== Vitellogenin-6 (vit-6) in Caenorhabditis elegans ==

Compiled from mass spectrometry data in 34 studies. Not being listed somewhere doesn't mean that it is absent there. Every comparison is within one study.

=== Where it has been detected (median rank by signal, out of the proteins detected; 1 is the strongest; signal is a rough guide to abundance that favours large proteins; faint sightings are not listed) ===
  embryo  rank 1 of 1900 (1 study)
  whole animal  rank 4 of 4300 (5 studies, 1 to 75)
  germline  rank 2 of 720 (1 study)
  whole organism  rank 6 of 3800 (7 studies, 1 to 38)
  young adult  rank 6 of 3000 (4 studies, 3 to 130)
  gravid adult  rank 6 of 3400 (1 study)
  intestine  rank 7 of 2100 (1 study)
  whole worm  rank 6 of 1400 (1 study)
  whole body (Caenorhabditis elegans with Salmonella enterica)  rank 3 of 320 (1 study)
  whole body  rank 13 of 4700 (11 studies, middle half 4 to 36)
  gonad  rank 20 of 2500 (1 study)
  adult worm  rank 95 of 2100 (1 study)
  L4 larva  rank 2500 of 6000 (1 study)

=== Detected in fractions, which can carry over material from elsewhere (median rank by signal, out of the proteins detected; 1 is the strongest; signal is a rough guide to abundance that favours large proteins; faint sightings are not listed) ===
  whole-animal lysate, soluble fraction  rank 2 of 4000 (1 study)
  whole animal, insoluble fraction  rank 3 of 3900 (1 study)
  whole-animal lysate, insoluble fraction  rank 4 of 2700 (1 study)

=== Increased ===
  single whole adult Caenorhabditis elegans worms; adult day 10 vs adult day 1: 11-fold (n=10)
  single whole adult Caenorhabditis elegans worms; adult day 5 vs adult day 1: 12-fold (n=11)
  whole adult C. elegans worms; day 5 vs day 1 of adulthood, wild type: 2.5-fold (n=4)
  whole adult C. elegans worms; day 15 vs day 1 of adulthood, wild type: 3-fold (n=4)
  whole adult Caenorhabditis elegans worms fed E. coli HT115; adult day 12 vs adult day 2, both control RNAi: 12-fold (n=5)

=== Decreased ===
  single whole aged Caenorhabditis elegans worms; mobility class C vs mobility class A: 3-fold (n=10)
  single whole aged Caenorhabditis elegans worms; mobility class C vs mobility class B: 2.9-fold (n=10)
  whole adult Caenorhabditis elegans worms fed E. coli HT115; tif-1A RNAi vs control RNAi at adult day 12: 2.4-fold (n=5)
  whole 4-day-old adult Caenorhabditis elegans EG1285 unc-47p::GFP GABAergic reporter worms; 200 µg/mL silica nanoparticles vs water mock control: 1.5-fold (n=6)

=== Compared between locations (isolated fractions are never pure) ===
  Caenorhabditis elegans; gonad vs intestine, single-worm tissue: 1.8-fold lower (n=6)
  Caenorhabditis elegans; gonad vs intestine, tissue pooled from five worms: 2-fold lower (n=4)